Title: RAB5C Uncharacterized protein in Sus scrofa

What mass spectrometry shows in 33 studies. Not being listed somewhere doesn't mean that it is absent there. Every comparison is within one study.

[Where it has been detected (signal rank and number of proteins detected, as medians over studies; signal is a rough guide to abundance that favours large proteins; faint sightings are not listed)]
* pituitary gland  rank 140 of 6400 (1 study)
* kidney  rank 330 of 3300 (1 study)
* anterior pituitary cells  rank 460 of 6400 (1 study)
* cecum  rank 400 of 3500 (1 study)
* lung  rank 410 of 2800 (2 studies, 230 to 600)
* jejunum  rank 570 of 3500 (1 study)
* artery  rank 460 of 2100 (1 study)
* cerebral cortex  rank 680 of 4600 (1 study)
* glomerulus  rank 410 of 1400 (1 study)
* breast  rank 530 of 2200 (1 study)
* airway leukocytes  rank 580 of 2400 (1 study)
* ileum  rank 680 of 3300 (1 study)
* proximal colon  rank 700 of 3500 (1 study)
* lung lower lobe  rank 680 of 3200 (1 study)
* duodenum  rank 750 of 3500 (1 study)
* lung upper lobe  rank 700 of 2900 (1 study)
* distal colon  rank 750 of 3200 (1 study)
* IPEC-J2 cells  rank 640 of 2000 (1 study)
* stomach pylorus  rank 800 of 3000 (1 study)
* pancreatic ductal organoids  rank 1300 of 8300 (1 study)
* IPEC-J2 cells (Sus scrofa with Salmonella enterica)  rank 660 of 2100 (1 study)
* lung  rank 1000 of 4200 (2 studies, 760 to 1300)
* granulosa cells  rank 970 of 3700 (2 studies, 890 to 1000)
* peripheral blood mononuclear cells  rank 890 of 2800 (1 study)
* small intestine submucosa  rank 650 of 1300 (1 study)
* caudate nucleus  rank 1400 of 5100 (1 study)
* liver  rank 1200 of 3700 (2 studies, 990 to 1500)
* fermented sausage (Sus scrofa with Lactococcus lactis)  rank 920 of 1900 (1 study)
* sperm  rank 860 of 1700 (1 study)
* pancreas  rank 1700 of 6500 (2 studies, 1200 to 2200)
* skeletal muscle  rank 1200 of 3000 (1 study)
* longissimus dorsi muscle  rank 1600 of 5100 (1 study)
* oocytes  rank 920 of 1700 (1 study)
* heart  rank 1100 of 2400 (1 study)
* vocal fold  rank 1000 of 1600 (1 study)
* endometrium  rank 1900 of 5100 (1 study)
* sperm  rank 1200 of 1800 (1 study)
* left atrium  rank 2100 of 5200 (1 study)
* right atrium  rank 2200 of 5200 (1 study)
* stomach fundus  rank 1500 of 2400 (1 study)
* heart left ventricle  rank 1800 of 3500 (1 study)
* left ventricle  rank 2200 of 5000 (1 study)
* right ventricle  rank 2400 of 5000 (1 study)

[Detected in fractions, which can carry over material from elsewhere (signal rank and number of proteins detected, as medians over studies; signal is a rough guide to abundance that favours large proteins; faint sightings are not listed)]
* gastric parietal cells, tubulovesicles  rank 160 of 2400 (1 study)
* gastric parietal cells, stimulation-associated vesicles  rank 270 of 2400 (1 study)
* artery, decellularized extracellular matrix  rank 660 of 2400 (1 study)